## LHCA4, Chlorophyll a-b binding protein 4, chloroplastic, Arabidopsis thaliana

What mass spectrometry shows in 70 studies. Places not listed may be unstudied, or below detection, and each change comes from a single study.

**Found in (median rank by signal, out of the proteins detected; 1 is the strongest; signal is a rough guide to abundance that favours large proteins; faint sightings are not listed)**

  rosette: rank 36 of 2700 (4 studies, 25 to 130)
  shoot: rank 100 of 4100 (6 studies, 35 to 400)
  leaf: rank 100 of 2500 (15 studies, middle half 57 to 160)
  seedling (Arabidopsis thaliana with Actinacidiphila bryophytorum): rank 130 of 2400 (1 study)
  seedling (Arabidopsis thaliana with Actinacidiphila cocklensis): rank 150 of 2400 (1 study)
  leaf epidermis (Arabidopsis thaliana with Fusarium graminearum): rank 200 of 3600 (1 study)
  seedling: rank 190 of 3500 (16 studies, middle half 98 to 300)
  leaf trichomes: rank 100 of 940 (1 study)
  leaf epidermis: rank 260 of 3700 (1 study)
  whole plant: rank 400 of 4600 (5 studies, 33 to 1500)
  mature pollen: rank 1900 of 3700 (1 study)
  root: rank 4500 of 6600 (3 studies, 340 to 5400)

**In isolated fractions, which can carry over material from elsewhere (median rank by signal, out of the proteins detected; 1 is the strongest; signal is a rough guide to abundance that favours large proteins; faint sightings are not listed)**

  shoot, thylakoids: rank 8 of 2600 (1 study)
  thylakoid, stroma lamellae: rank 15 of 410 (1 study)
  leaf, thylakoid membranes: rank 34 of 1100 (3 studies, 23 to 35)
  chloroplasts: rank 48 of 2000 (2 studies, 47 to 48)
  thylakoid, grana: rank 22 of 240 (1 study)
  leaf, cell wall: rank 84 of 2300 (1 study)
  leaf, thylakoid BN-PAGE band 2: rank 52 of 440 (1 study)
  leaf, thylakoid BN-PAGE band 1: rank 55 of 460 (1 study)
  leaf, chloroplasts: rank 99 of 1400 (1 study)
  leaf nuclei, nuclear extract: rank 110 of 1600 (1 study)
  inflorescence, nuclei-enriched extract: rank 220 of 3200 (1 study)
  leaf, thylakoid BN-PAGE band 3: rank 80 of 380 (1 study)
  root, plasma membrane: rank 340 of 4800 (1 study)
  leaf, membranes: rank 320 of 2000 (2 studies, 20 to 620)

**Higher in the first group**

  low light vs medium light growth [chloroplasts isolated from Arabidopsis thaliana Col-0 plants]: 2.8× (n=4)
  24 h white light vs 0 h (etiolated) [whole seedlings of Arabidopsis thaliana Col-0 grown 3 days in the dark]: 3.1× (n=3)
  48 h white light vs 0 h (etiolated) [whole seedlings of Arabidopsis thaliana Col-0 grown 3 days in the dark]: 7.4× (n=3)
  72 h white light vs 0 h (etiolated) [whole seedlings of Arabidopsis thaliana Col-0 grown 3 days in the dark]: 9.4× (n=3)
  96 h white light vs 0 h (etiolated) [whole seedlings of Arabidopsis thaliana Col-0 grown 3 days in the dark]: 11× (n=3)
  light-grown vs dark-grown [Arabidopsis thaliana cell suspension cultures]: quantified only in light (n=4)

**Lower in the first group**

  ciaf1-1 mutant vs wild type Col-0 [leaves of mature rosette of Arabidopsis thaliana]: 1.4× (n=2)
  iron deficiency vs control [rosette leaves of hydroponically grown Arabidopsis thaliana Col-0 plants]: 2.2× (n=4)
  simultaneous copper and iron deficiency vs control [rosette leaves of hydroponically grown Arabidopsis thaliana Col-0 plants]: 2.1× (n=4)
  gnat7 knockout vs wild type [rosette leaves of 7-week-old Arabidopsis thaliana Col-0 plants grown in short days]: 1.5× (n=4)
  gun1-101 clpc1 double mutant (20 days) vs wild type (11 days) [seedlings of Arabidopsis thaliana Col-0]: 3.5× (n=3)
  bpg2 mutant with heterozygous uS10c deletion vs wild type [3-day-old Arabidopsis thaliana seedlings]: 7.8× (n=3)
  chs5 mutant vs Col-0 wild type, both mock-inoculated [axenic Arabidopsis thaliana seedlings grown in vitro for 24 days]: 1.7× (n=3)
  rof1 rof2 double mutant vs wild type, both at 22 °C [rof1 rof2 double mutant Arabidopsis thaliana seedlings vs wild-type Arabidopsis thaliana seedlings]: 3.7× (n=3)
  lincomycin vs untreated, in Col-0 [6-day-old Arabidopsis thaliana Col-0 seedlings]: 710× (n=3)
  lincomycin vs untreated, in gun1-102 mutant [6-day-old Arabidopsis thaliana gun1-102 mutant seedlings]: 300× (n=3)
  var1-1 mutant vs wild type, under cold stress at 12 °C [whole Arabidopsis thaliana plants]: quantified only in WT cold (n=3)
  proUBQ10::sfGFP-MfnG (OMY-producing) vs wild type [shoots of 14-day-old Arabidopsis thaliana seedlings grown on MS Gelzan plates]: 2× (n=3)
  carbon starvation vs control with carbon [Arabidopsis thaliana Col-0 plants]: 1.7× (n=4)
  nitrogen starvation vs control with nitrogen [Arabidopsis thaliana Col-0 plants]: 3.1× (n=4)
  carbon starvation vs control with carbon, in atg5 knockout [Arabidopsis thaliana plants]: 4.9× (n=4)
  nitrogen starvation vs control with nitrogen, in atg5 knockout [Arabidopsis thaliana plants]: 3× (n=4); this study has 3 more such comparisons

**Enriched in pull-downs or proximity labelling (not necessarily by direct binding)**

  EDS1-YFP pull-down vs TRB1-GFP pull-down [anti-GFP pull-downs from nuclei-enriched leaf fractions of Arabidopsis thaliana plants infiltrated with Pseudomonas syringae pv. tomato DC3000 avrRps4]: 2.2× (n=4)
  YFP-PAD4 pull-down vs YFP alone [GFP-trap pull-downs from rosette leaves of Arabidopsis thaliana 6 h after Pf0-1 avrRps4 infiltration]: 2.1× (n=4)
  SAG101-YFP pull-down vs YFP alone [GFP-trap pull-downs from rosette leaves of Arabidopsis thaliana 6 h after Pf0-1 avrRps4 infiltration]: 2.7× (n=4)
  Tic22-TurboID vs no TurboID, Col-0, high light [streptavidin pull-downs of biotinylated proteins from leaves of Arabidopsis thaliana plants]: 27× (n=3)
  TPLATE-SWM-GFP pull-down vs Col-0 control [anti-GFP pull-downs from 4-day-old Arabidopsis thaliana seedlings]: 6.2× (n=3)
  SWP73B-YFP pull-down vs YFP-only control [anti-GFP pull-downs from three-week-old Arabidopsis thaliana plants]: 2.2× (n=6)
  SWP73A-YFP pull-down vs YFP-only control [anti-GFP pull-downs from three-week-old Arabidopsis thaliana plants]: 2.7× (n=6)
  ERC1-TurboID pull-down vs TurboID alone [streptavidin pull-downs of biotinylated proteins from Arabidopsis thaliana seedlings expressing TurboID]: 2.9× (n=3)

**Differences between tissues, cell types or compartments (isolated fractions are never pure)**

  purified trichomes vs trichome-depleted leaf [Arabidopsis thaliana]: 46× lower (n=4)